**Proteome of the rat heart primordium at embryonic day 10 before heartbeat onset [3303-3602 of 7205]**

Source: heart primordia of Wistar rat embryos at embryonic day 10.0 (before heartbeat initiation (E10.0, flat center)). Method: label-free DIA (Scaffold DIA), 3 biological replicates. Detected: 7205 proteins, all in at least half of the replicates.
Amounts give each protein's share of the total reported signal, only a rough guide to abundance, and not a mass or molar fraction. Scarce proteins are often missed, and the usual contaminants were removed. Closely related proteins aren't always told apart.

• Rpa3l1, Replication protein A 14 kDa subunit [D3ZQ91] — 19 ppm
• Tusc3, Tumor suppressor candidate 3 [A0A0G2KAE2] — 19 ppm
• Ndrg3, Protein NDRG3 [Q6AYR2] — 19 ppm
• Ap3b2, AP-3 complex subunit beta [D4AE00] — 19 ppm
• Mthfr, Methylenetetrahydrofolate reductase [D4A7E8] — 19 ppm
• Wac, WW domain-containing adaptor with coiled-coil [F1LW69] — 19 ppm
• Arhgap28, Rho GTPase-activating protein 28 [F1M332] — 19 ppm
• Dph5, Diphthine methyl ester synthase [Q569A7] — 19 ppm
• Pdk1, [Pyruvate dehydrogenase (acetyl-transferring)] kinase isozyme 1, mitochondrial [Q63065] — 19 ppm
• Tmx2, Thioredoxin-related transmembrane protein 2 [Q5XIK2] — 19 ppm
• Pwwp3a, PWWP domain-containing DNA repair factor 3A [B1H224] — 19 ppm
• Gpatch11, Coiled-coil domain-containing protein 75 [F1LV52] — 19 ppm
• Melk, Maternal embryonic leucine zipper kinase [D4A6T6] — 19 ppm
• Exoc3, Exocyst complex component 3 [Q62825] — 19 ppm
• Tenm4, Teneurin transmembrane protein 4 [F1LZ38] — 19 ppm
• Pank4, 4'-phosphopantetheine phosphatase [Q923S8] — 19 ppm
• Prex1, Phosphatidylinositol-3,4,5-trisphosphate-dependent Rac exchange factor 1 [D3ZS72] — 19 ppm
• Tamm41, Phosphatidate cytidylyltransferase, mitochondrial [D3ZKT0] — 19 ppm
• LOC681282, Similar to human chromosome 8 open reading frame 33 [D3ZDG0] — 19 ppm
• Brd1, Bromodomain containing 1 (Predicted) [D3ZUW8] — 18 ppm
• Bnip1, Vesicle transport protein SEC20 [Q8VHI8] — 18 ppm
• Mtcl1, Microtubule crosslinking factor 1 [D4A5D4] — 18 ppm
• Tom1, Target of myb1 homolog (Chicken) [Q5XI21] — 18 ppm
• Cab39, Calcium-binding protein 39 [A0A0G2JZH0] — 18 ppm
• Sec62, Translocation protein SEC62 [Q7TP42] — 18 ppm
• Pex19, Peroxisomal biogenesis factor 19 [Q9QYU1] — 18 ppm
• Elp5, Elongator complex protein 5 [Q6IUP3] — 18 ppm
• Tfcp2 [A0A0G2JTJ9] — 18 ppm
• Nck2, Cytoplasmic protein [D4A3M8] — 18 ppm
• Pars2, Probable proline--tRNA ligase, mitochondrial [Q5M7W7] — 18 ppm
• Acbd6, Acyl-CoA-binding domain-containing protein 6 [Q5RJK8] — 18 ppm
• Tpmt, Thiopurine S-methyltransferase [Q9Z0T0] — 18 ppm
• Rab11fip1, Rab11 family-interacting protein 1 [Q3B7T9] — 18 ppm
• Nfxl1, Nuclear transcription factor, X-box-binding-like 1 [F1LNF3] — 18 ppm
• Mrps27, Mitochondrial ribosomal protein S27 [D4A3E8] — 18 ppm
• Mphosph6, LOC686999 protein [B2RYS3] — 18 ppm
• Scyl1, N-terminal kinase-like protein [Q5M9F8] — 18 ppm
• Acadvl, Very long-chain specific acyl-CoA dehydrogenase, mitochondrial [P45953] — 18 ppm
• Mipep, Mitochondrial intermediate peptidase [Q01992] — 18 ppm
• Mettl1, tRNA (guanine-N(7)-)-methyltransferase [M0R637] — 18 ppm
• Ctsd, Cathepsin D [P24268] — 18 ppm
• Atp6v0d1, V-type proton ATPase subunit [Q5M7T6] — 18 ppm
• Vrtn, Vertnin [M0RCR3] — 18 ppm
• Atg16l1, Autophagy-related 16-like 1 [A0A0G2K9U6] — 18 ppm
• Mob1a, MOB kinase activator 1A [Q3T1J9] — 18 ppm
• Man1a2, alpha-1,2-Mannosidase [D3ZR49] — 18 ppm
• Taf5l, TATA-box-binding protein-associated factor 5-like [B1H284] — 18 ppm
• Erh, Enhancer of rudimentary homolog [A0A0G2KAN5] — 18 ppm
• Snrpg, Small nuclear ribonucleoprotein G [B5DEP7] — 18 ppm
• Idh3g, Isocitrate dehydrogenase [NAD] subunit gamma 1, mitochondrial [P41565] — 18 ppm
• Mrps33, Mitochondrial ribosomal protein S33 [Q0ZFS4] — 18 ppm
• Kdm2b, Lysine demethylase 2B [F1LLW9] — 18 ppm
• Rtn4ip1, Reticulon 4-interacting protein 1 [B2GUZ6] — 18 ppm
• Bcs1l, BCS1-like protein [Q5XIM0] — 18 ppm
• Esyt2, Extended synaptotagmin 2 [D3ZJ32] — 18 ppm
• Wdr19, WD repeat domain 19 [F1LV01] — 18 ppm
• Telo2, Telomere length regulation protein TEL2 homolog [D3ZQ30] — 18 ppm
• Mlf2, Myeloid leukemia factor 2 [D3ZPN3] — 18 ppm
• Nfs1, Cysteine desulfurase [Q99P39] — 18 ppm
• Gga1, Golgi-associated, gamma adaptin ear-containing, ARF-binding protein 1 [Q5FVF3] — 18 ppm
• Larp4, HTH La-type RNA-binding domain-containing protein [A0A0G2K8A9] — 18 ppm
• Rab13, Ras-related protein Rab-13 [P35286] — 18 ppm
• Pdzk1, Na(+)/H(+) exchange regulatory cofactor NHE-RF3 [Q9JJ40] — 18 ppm
• Sema4c, Sema domain, immunoglobulin domain (Ig), transmembrane domain (TM) and short cytoplasmic domain, (Semaphorin) 4C (Predicted) [D4A9J3] — 18 ppm
• Prkag1, 5'-AMP-activated protein kinase subunit gamma-1 [P80385] — 18 ppm
• Mrpl27, Mitochondrial ribosomal protein L27 [D3ZTW8] — 18 ppm
• Yes1, Tyrosine-protein kinase Yes [F1LM93] — 18 ppm
• Osbpl9, Oxysterol-binding protein [F1LRE5] — 18 ppm
• Ahdc1, AT hook, DNA-binding motif,-containing 1 [D4A5R3] — 18 ppm
• Mapkapk2, Non-specific serine/threonine protein kinase [F1M9C0] — 18 ppm
• Slc35b2, D-serine modulator-1 [Q497A2] — 18 ppm
• Prmt7, Protein arginine N-methyltransferase 7 [Q5U4E8] — 18 ppm
• Zdhhc13, Palmitoyltransferase [E9PU37] — 18 ppm
• Igf2, Insulin-like growth factor 2 [P01346] — 18 ppm
• Pbx2, PBX homeobox 2 [Q6MG87] — 18 ppm
• Hapln3, Hyaluronan and proteoglycan link protein 3 [Q5R1X6] — 18 ppm
• Ctps2, CTP synthase 2 [Q5U2N0] — 18 ppm
• Peg3, Paternally-expressed 3 [D4AB33] — 18 ppm
• Vps28, Vacuolar protein sorting-associated protein 28 homolog [B5DEN9] — 18 ppm
• Pdhx, Ac1164 [Q7TQ85] — 18 ppm
• Yars2, Tyrosine--tRNA ligase, mitochondrial [Q5I0L3] — 18 ppm
• Ror1, Receptor tyrosine kinase-like orphan receptor 1 [D3ZZ97] — 18 ppm
• Trmt112, Multifunctional methyltransferase subunit TRM112-like protein [B2RYS9] — 18 ppm
• Akirin2, Akirin-2 [Q25C79] — 18 ppm
• Parg, Poly(ADP-ribose) glycohydrolase [Q9QYM2] — 18 ppm
• Pinx1, PIN2/TERF1-interacting telomerase inhibitor 1 [A4L691] — 18 ppm
• Mtmr3, Phosphatidylinositol-3,5-bisphosphate 3-phosphatase MTMR3 [Q5PQT2] — 18 ppm
• Arih2, RBR-type E3 ubiquitin transferase [D3ZJB8] — 18 ppm
• Irs2, Insulin receptor substrate 2 [F1MAL5] — 18 ppm
• Pofut2, Peptide-O-fucosyltransferase [D3ZUN5] — 18 ppm
• Kif1c, Kinesin-like protein KIF1C [O35787] — 18 ppm
• Zyg11b, Zyg-11 family member B, cell cycle regulator [F1M8P2] — 18 ppm
• Ndufaf2, NADH:ubiquinone oxidoreductase complex assembly factor 2 [A0A0G2JZF6] — 18 ppm
• Plxna2, Plexin A2 [D3ZWP6] — 18 ppm
• Bud23, BUD23, rRNA methyltransferase and ribosome maturation factor [B1H275] — 18 ppm
• Spout1, RCG45649, isoform CRA_a [A0A0G2QC59] — 18 ppm
• Ldlr, Low-density lipoprotein receptor [P35952] — 18 ppm
• Slc25a22, Mitochondrial glutamate carrier 1 [A0A0G2K5L2] — 17 ppm
• Trim32, Tripartite motif protein 32 [Q66H79] — 17 ppm
• Chmp2b, Charged multivesicular body protein 2B [F1M8B7] — 17 ppm
• Chka, Choline kinase alpha [Q01134] — 17 ppm
• Utp3, Something about silencing protein 10 [Q6AXX4] — 17 ppm
• Mlycd, Malonyl-CoA decarboxylase, mitochondrial [Q920F5] — 17 ppm
• Unc45b, Protein unc-45 homolog B [A0A096MJB5] — 17 ppm
• Eif2ak4, eIF-2-alpha kinase GCN2 [D4A7V9] — 17 ppm
• Pwp1, PWP1 homolog, endonuclein [D4A1H8] — 17 ppm
• Fignl1, Fidgetin-like protein 1 [Q6GX84] — 17 ppm
• Meaf6, Chromatin modification-related protein MEAF6 [B0BNB4] — 17 ppm
• Med17, Mediator of RNA polymerase II transcription subunit 17 [D4ABU0] — 17 ppm
• Bbx, BBX high mobility group box domain-containing [A0A0G2JXW5] — 17 ppm
• Exoc8, Exocyst complex component 8 [O54924] — 17 ppm
• Ank2, Ankyrin 2 [A0A0G2KBB9] — 17 ppm
• Aurka, Aurora kinase A [P59241] — 17 ppm
• Pigs, GPI-anchor transamidase component PIGS [Q5XI31] — 17 ppm
• Myo9b, Unconventional myosin-IXb [Q63358] — 17 ppm
• Nrp2, Neuropilin-2 [O35276] — 17 ppm
• Sall2, Sal-like 2 (Drosophila) (Predicted) [D4ADE6] — 17 ppm
• Srgap2, SLIT-ROBO Rho GTPase-activating protein 2 [D4A208] — 17 ppm
• Ppp1r12c, Protein phosphatase 1 regulatory subunit [A0A0G2K4R1] — 17 ppm
• Pex5, Peroxisomal targeting signal 1 receptor [Q2M2R8] — 17 ppm
• Camkv, CaM kinase-like vesicle-associated protein [Q63092] — 17 ppm
• Csnk1g3, Casein kinase I isoform gamma-3 [Q62763] — 17 ppm
• Heph, Hephaestin [Q920H8] — 17 ppm
• Limd2, LIM domain-containing protein 2 [Q4KM31] — 17 ppm
• Ube2g1, Ubiquitin-conjugating enzyme E2 G1 [P62255] — 17 ppm
• Fdft1, Squalene synthase [Q02769] — 17 ppm
• Hikeshi, Protein Hikeshi [Q5M808] — 17 ppm
• Fth1, Ferritin heavy chain [P19132] — 17 ppm
• Arhgef40, Rho guanine nucleotide exchange factor 40 [A0A0G2JZE7] — 17 ppm
• Sfswap, Splicing factor, suppressor of white-apricot homolog [D3ZTQ1] — 17 ppm
• Trappc2l, Trafficking protein particle complex subunit 2-like protein [B2RYU6] — 17 ppm
• Pik3c2a, Phosphatidylinositol-4-phosphate 3-kinase [D3ZTF6] — 17 ppm
• Ehd3, EH domain-containing protein 3 [Q8R491] — 17 ppm
• Pcbd2, 4a-hydroxytetrahydrobiopterin dehydratase [M0RCX0] — 17 ppm
• Magi1, Membrane-associated guanylate kinase, WW and PDZ domain-containing protein 1 [Q4L1J4] — 17 ppm
• Med14, Mediator of RNA polymerase II transcription subunit 14 [D4A020] — 17 ppm
• Gne, Bifunctional UDP-N-acetylglucosamine 2-epimerase/N-acetylmannosamine kinase [O35826] — 17 ppm
• Cdc26, Anaphase-promoting complex subunit CDC26 [Q6YDN7] — 17 ppm
• Atg5, Autophagy protein 5 [Q3MQ06] — 17 ppm
• Kif3a, Kinesin-like protein [F1LQZ3] — 17 ppm
• Gtf2h4, General transcription factor IIH subunit 4 [Q6MG20] — 17 ppm
• Cryzl1, Crystallin zeta-like 1 [Q5XI39] — 17 ppm
• Rufy3, Protein RUFY3 [Q5FVJ0] — 17 ppm
• Fhl3, Four and a half LIM domains 3 [D3ZPF0] — 17 ppm
• Zfp668, Zinc finger protein 668 [D3ZPP0] — 17 ppm
• Tbpl1, TATA box-binding protein-like 1 [D4A898] — 17 ppm
• Limd1, LIM domain-containing protein 1 [B5DEH0] — 17 ppm
• Lzic, Protein LZIC [Q5PQN7] — 17 ppm
• Arhgef12, Rho guanine nucleotide exchange factor 12 [A0A0G2K860] — 17 ppm
• Kin, Kin17 DNA and RNA-binding protein [D3ZRI6] — 17 ppm
• Nenf, Neudesin [Q6IUR5] — 17 ppm
• Prr12, Proline-rich 12 [A0A0G2K5M6] — 17 ppm
• Dck, Deoxycytidine kinase [P48769] — 17 ppm
• Prkar2b, cAMP-dependent protein kinase type II-beta regulatory subunit [P12369] — 17 ppm
• Mrpl58, Mitochondrial ribosomal protein L58 [D3ZDP2] — 17 ppm
• Bloc1s4, Biogenesis of lysosomal organelles complex 1 subunit 4 [G3V6R9] — 17 ppm
• Pcca, Propionyl-CoA carboxylase alpha chain, mitochondrial [P14882] — 17 ppm
• Psmb8, Proteasome subunit beta type-8 [P28064] — 17 ppm
• Brcc3, Lys-63-specific deubiquitinase BRCC36 [B2RYM5] — 17 ppm
• Cdk12, Cyclin-dependent kinase 12 [Q3MJK5] — 17 ppm
• Fyttd1, UAP56-interacting factor [Q7TQ84] — 17 ppm
• Dmtn, Dematin actin-binding protein [B2GUY4] — 17 ppm
• Exoc2, Exocyst complex component 2 [O54921] — 17 ppm
• C4bpa, C4b-binding protein alpha chain [Q63514] — 17 ppm
• Stom, RCG45489, isoform CRA_a [Q5XI04] — 17 ppm
• Hacd2, Very-long-chain (3R)-3-hydroxyacyl-CoA dehydratase [D3ZHG0] — 17 ppm
• Thoc7, THO complex subunit 7 homolog [A0A0G2JWV8] — 17 ppm
• Daam1, Dishevelled associated activator of morphogenesis 1 (Predicted) [D4ABM3] — 17 ppm
• Actr10, ARP10 actin-related protein 10 homolog (S. cerevisiae) [Q5M9F7] — 17 ppm
• Pole2, DNA polymerase epsilon subunit [D4ABZ5] — 17 ppm
• Rad23a, UV excision repair protein RAD23 [A0A0G2K7M2] — 17 ppm
• Marchf5, RING-type E3 ubiquitin transferase [B0BNF6] — 17 ppm
• Nme3, Nucleoside diphosphate kinase [G3V816] — 17 ppm
• Washc2, WASH complex subunit 2 [Q80X08] — 17 ppm
• Eral1, GTPase Era, mitochondrial [Q5EBA0] — 17 ppm
• Tmem131, Transmembrane protein 131 [F1M5G8] — 17 ppm
• Pawr, PRKC apoptosis WT1 regulator protein [Q62627] — 17 ppm
• Actr1a, Alpha-centractin [P85515] — 17 ppm
• Taf4, TATA-box binding protein associated factor 4 [A0A0G2K849] — 17 ppm
• Herc2, HECT-type E3 ubiquitin transferase [A0A0G2JUC9] — 17 ppm
• Fem1b, Protein fem-1 homolog B [P0C6P7] — 17 ppm
• Nol7, Nucleolar protein 7 [D3ZAQ6] — 17 ppm
• Haus8, HAUS augmin-like complex subunit 8 [Q5BK57] — 17 ppm
• Armt1, Damage-control phosphatase ARMT1 [Q6AYT5] — 17 ppm
• Wdr62, WD repeat domain 62 [F1LRR4] — 16 ppm
• Ripor1, Rho family-interacting cell polarization regulator 1 [Q4FZU8] — 16 ppm
• Mrpl18, Mitochondrial ribosomal protein L18 [B2RZ57] — 16 ppm
• Akt1, RAC-alpha serine/threonine-protein kinase [P47196] — 16 ppm
• Armcx4, Armadillo repeat-containing, X-linked 4 [D3ZV39] — 16 ppm
• Ap3m1, AP-3 complex subunit mu-1 [P53676] — 16 ppm
• Mtmr4, Protein-tyrosine-phosphatase [D3ZW40] — 16 ppm
• Nectin1, Nectin cell adhesion molecule 1 [F1LNP8] — 16 ppm
• Nrbp1, Nuclear receptor binding protein [Q3SWT7] — 16 ppm
• Mfn2, Mitofusin-2 [Q8R500] — 16 ppm
• Fn3krp, Protein-ribulosamine 3-kinase [B2RYN1] — 16 ppm
• Helz, Helicase with zinc finger [D4ADZ6] — 16 ppm
• Cblb, E3 ubiquitin-protein ligase CBL-B [Q8K4S7] — 16 ppm
• Chek2, CHK2 checkpoint homolog (S. pombe), isoform CRA_a [Q9R019] — 16 ppm
• Epb41l5, Band 4.1-like protein 5 [Q5FVG2] — 16 ppm
• Cacul1, CDK2-associated and cullin domain-containing protein 1 [Q5XI53] — 16 ppm
• Zc3hav1, Zinc finger CCCH-type antiviral protein 1 [Q8K3Y6] — 16 ppm
• Senp6, SUMO-specific peptidase 6 [F1LU78] — 16 ppm
• Trappc5, Trafficking protein particle complex subunit 5 [B0BNE3] — 16 ppm
• Med4, Mediator of RNA polymerase II transcription subunit 4 [Q561Q8] — 16 ppm
• Pnpla6, Patatin-like phospholipase domain-containing 6 [M0R715] — 16 ppm
• Cetn3, Centrin 3 [A0A0G2JTC2] — 16 ppm
• Scamp1, Secretory carrier-associated membrane protein 1 [P56603] — 16 ppm
• Kpna1, Importin subunit alpha-5 [P83953] — 16 ppm
• Cobll1, Cordon-bleu WH2 repeat protein-like 1 [F1M124] — 16 ppm
• Gpaa1, Glycosylphosphatidylinositol anchor attachment 1 [Q6AYM8] — 16 ppm
• Spc25, Kinetochore protein Spc25 [Q5M856] — 16 ppm
• Armh3, Armadillo-like helical domain-containing 3 [D3ZZE3] — 16 ppm
• Nptn, Neuroplastin [P97546] — 16 ppm
• Aldh4a1, Delta-1-pyrroline-5-carboxylate dehydrogenase, mitochondrial [P0C2X9] — 16 ppm
• Stn1, CST complex subunit STN1 [Q6AYD2] — 16 ppm
• Ptar1, Protein prenyltransferase alpha subunit repeat containing 1, isoform CRA_b [D3ZWG9] — 16 ppm
• Htra2, HtrA serine peptidase 2 [B0BNB9] — 16 ppm
• Atpaf2, ATP synthase mitochondrial F1 complex assembly factor 2 [D3ZTW7] — 16 ppm
• Usp1, Ubiquitin carboxyl-terminal hydrolase 1 [Q569C3] — 16 ppm
• Gmds, GDP-D-mannose dehydratase [Q3MHS7] — 16 ppm
• Gstk1, Glutathione S-transferase kappa 1 [P24473] — 16 ppm
• Bcl9, BCL9, transcription coactivator [D4A7D6] — 16 ppm
• Pggt1b, Geranylgeranyl transferase type-1 subunit beta [P53610] — 16 ppm
• Kpna4, Importin subunit alpha [Q56R17] — 16 ppm
• Wdr73, Neuromedin B (Predicted), isoform CRA_d [B0BN27] — 16 ppm
• Hjurp, Holliday junction recognition protein [D4A1W1] — 16 ppm
• Zfp280c, Zinc finger protein 280C [D3ZZ25] — 16 ppm
• Cdk5rap3, CDK5 regulatory subunit-associated protein 3 [Q9JLH7] — 16 ppm
• Cwc25, CWC25 spliceosome-associated protein homolog [G3V6I3] — 16 ppm
• Irf2bp2, Interferon regulatory factor 2-binding protein 2 [M0R9Z5] — 16 ppm
• Pi4kb, Phosphatidylinositol 4-kinase beta [O08561] — 16 ppm
• Snx4, Sorting nexin 4 [E9PU13] — 16 ppm
• Scfd2, Sec1 family domain-containing 2 [Q5U2R9] — 16 ppm
• Gemin8, Gem (nuclear organelle)-associated protein 8 [Q6AY77] — 16 ppm
• Toe1, Target of EGR1, exonuclease [A0A0G2JZE8] — 16 ppm
• Sh3bp1, SH3 domain-binding protein 1 [D3ZFJ3] — 16 ppm
• Dnajc15, DnaJ (Hsp40) homolog, subfamily C, member 15 (Predicted), isoform CRA_a [D3ZCM4] — 16 ppm
• Inpp5f, Inositol polyphosphate-5-phosphatase F [D3ZKG7] — 16 ppm
• Rpp38, Ribonuclease P/MRP 38 subunit (Human) [Q497C2] — 16 ppm
• Rfx3, Regulatory factor X3 [A0A0G2JYT9] — 16 ppm
• Ccdc91, Coiled-coil domain-containing protein 91 [Q6AY97] — 16 ppm
• Mrps18b, 28S ribosomal protein S18-2, mitochondrial [F6Q5K7] — 16 ppm
• Drosha, Drosha ribonuclease III [E9PTR3] — 16 ppm
• Pcgf2, Pcgf2 protein [B2RZ82] — 16 ppm
• Hdgfl3, Hepatoma-derived growth factor-related protein 3 [Q923W4] — 16 ppm
• Tiprl, TIP41-like protein [A2VCX1] — 16 ppm
• Htt, Huntingtin [P51111] — 16 ppm
• Tp53rk, Non-specific serine/threonine protein kinase [D3ZCD7] — 16 ppm
• Mta3, Metastasis-associated 1 family, member 3 [A0A0G2JTK6] — 16 ppm
• Uprt, Uracil phosphoribosyltransferase homolog [D4ABC7] — 16 ppm
• Cdk7, Cyclin-dependent kinase 7 [P51952] — 16 ppm
• Jarid2, Jumonji and AT-rich interaction domain-containing 2 [M0RBV7] — 16 ppm
• Fiz1, FLT3-interacting zinc finger 1 [D3ZP93] — 16 ppm
• Ube2c, Ubiquitin-conjugating enzyme E2 C [D3ZUW6] — 16 ppm
• Aen, Apoptosis-enhancing nuclease [B2GUW6] — 16 ppm
• Plpp3, Phospholipid phosphatase 3 [P97544] — 16 ppm
• Vps50, Syndetin [F1LSG8] — 16 ppm
• Q5RJT0, Ashwin — 16 ppm
• Mrpl32, Mitochondrial ribosomal protein L32 [D4AEG6] — 16 ppm
• Ccdc86, Coiled-coil domain-containing protein 86 [Q5XIB5] — 16 ppm
• Lyrm4, LYR motif-containing 4 [D3ZYM7] — 16 ppm
• Senp3, SUMO-specific peptidase 3 [G3V7S5] — 16 ppm
• Eapp, E2F-associated phosphoprotein [B5DF09] — 16 ppm
• Pan2, PAN2-PAN3 deadenylation complex catalytic subunit Pan2 [Q6IE70] — 16 ppm
• Thtpa, Thiamine-triphosphatase [Q8CGV7] — 16 ppm
• Cmtr1, Cap-specific mRNA (nucleoside-2'-O-)-methyltransferase 1 [Q5U2Z5] — 16 ppm
• Fermt1, Fermitin family member 1 [D3ZTV0] — 16 ppm
• Mrps10, Small ribosomal subunit protein uS10m [Q7TQ82] — 16 ppm
• Armc6, Armadillo repeat containing 6 [B2RYL4] — 16 ppm
• Taf6l, TAF6-like RNA polymerase II, p300/CBP-associated factor (PCAF)-associated factor (Predicted) [B5DF37] — 16 ppm
• Osbpl11, Oxysterol-binding protein [B5DF74] — 16 ppm
• Tmod2, Tropomodulin-2 [P70566] — 16 ppm
• Jcad, Junctional cadherin 5-associated [F1M6T3] — 15 ppm
• Pmm1, Phosphomannomutase [Q5RK25] — 15 ppm
• Bag2, BAG cochaperone 2 [F1LQH9] — 15 ppm
• Map2k2, Dual specificity mitogen-activated protein kinase kinase 2 [P36506] — 15 ppm
• Mrps11, Mitochondrial ribosomal protein S11 [D4A040] — 15 ppm
• Ppil2, RING-type E3 ubiquitin transferase [Q5RKH8] — 15 ppm
• Ak4, Adenylate kinase 4, mitochondrial [Q9WUS0] — 15 ppm
• Vav2, Vav guanine nucleotide exchange factor 2 [D3ZYG0] — 15 ppm
• Bbs7, Bardet-Biedl syndrome 7 protein homolog [Q66H90] — 15 ppm
• Tbrg4, FAST kinase domain-containing protein 4 [Q5M9G9] — 15 ppm
• Arid4b, AT-rich interactive domain-containing protein 4B [Q9JKB5] — 15 ppm
• Phf10, PHD finger protein 10 [Q4V7A6] — 15 ppm
• Smarca2, SWI/SNF-related, matrix-associated, actin-dependent regulator of chromatin, subfamily a, member 2 [E9PTG1] — 15 ppm
• Kansl3, KAT8 regulatory NSL complex subunit 3 [Q3KR73] — 15 ppm
• Impa2, Inositol monophosphatase 2 [Q8CIN7] — 15 ppm
• Polr3f, DNA-directed RNA polymerase III subunit RPC6 [D3ZQ56] — 15 ppm
• Knl1, Kinetochore scaffold 1 [D3ZNX2] — 15 ppm
• Gcdh, Glutaryl-CoA dehydrogenase [D3ZT90] — 15 ppm
• Wwc3, WWC family member 3 [M0R8P6] — 15 ppm
• Adssl1, Adenylosuccinate synthetase isozyme 1 [M0R629] — 15 ppm
• Akr1e2, 1,5-anhydro-D-fructose reductase [Q5U1Y4] — 15 ppm
• Mccc1, Methylcrotonoyl-CoA carboxylase subunit alpha, mitochondrial [Q5I0C3] — 15 ppm
• Ccdc186, Coiled-coil domain-containing 186 [A0A0G2K8K1] — 15 ppm
• Myo10, Unconventional myosin-X [D3ZJP6] — 15 ppm
• Prr36, Proline-rich 36 [D3ZUH5] — 15 ppm
• Stat2, Signal transducer and activator of transcription [Q5XI26] — 15 ppm
• Dock11, Dedicator of cytokinesis 11 [A0A0G2JV16] — 15 ppm
• Bri3bp, BRI3-binding protein [Q5U3Z5] — 15 ppm